Txnip Thioredoxin-interacting protein in Rattus norvegicus

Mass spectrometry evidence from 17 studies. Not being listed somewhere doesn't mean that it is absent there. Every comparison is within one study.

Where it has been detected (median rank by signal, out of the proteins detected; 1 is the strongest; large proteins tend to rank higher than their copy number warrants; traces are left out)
- NR8383 cells: #1800 of 6000 (1 study)
- cardiomyocyte-neuron co-culture: #1600 of 2500 (1 study)
- heart left ventricle: #2000 of 3400 (1 study)
- heart: #2600 of 4400 (3 studies, 1700 to 2600)
- PC12 cells: #2600 of 3900 (1 study)
- left atrium: #3200 of 5600 (1 study)
- left ventricle: #3100 of 5400 (1 study)
- right atrium: #3300 of 5700 (1 study)
- right ventricle: #3300 of 5300 (1 study)
- bone marrow mesenchymal stromal cells: #4300 of 7300 (1 study)
- primitive heart tube: #4700 of 7100 (1 study)
- neurointermediate lobe of pituitary: #4800 of 7000 (1 study)
- INS-1E cells: #6600 of 10000 (1 study)

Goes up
- Torin1 vs untreated, Fam134a knockout — rat RCS chondrosarcoma cells — 2x (n=4)
- spinal cord injury vs sham-operated control — T10 spinal cord tissue of adult female rats — 5.5x (n=3)

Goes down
- doxorubicin vs saline — hearts of young Sprague-Dawley rats, males and females pooled — 2.8x (n=6)
- LPS-induced septic shock vs saline control — left ventricle of heart of adult male Wistar rats — 1.7x (n=6)
- Tbx18 transduction vs GFP transduction — neonatal rat ventricular myocytes in culture — 1.4x (n=5)
- iE-DAP with CDX vs iE-DAP alone — rat alveolar macrophage NR8383 cells — 2.6x (n=4)
- ATG5 knockout vs wild type — rat PC12 cells (total cell lysate) — 2.3x (n=3)

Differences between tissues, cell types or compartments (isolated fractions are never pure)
- cytoplasm vs total lysate — Rattus norvegicus INS-1E cells — 1.7x higher (n=3)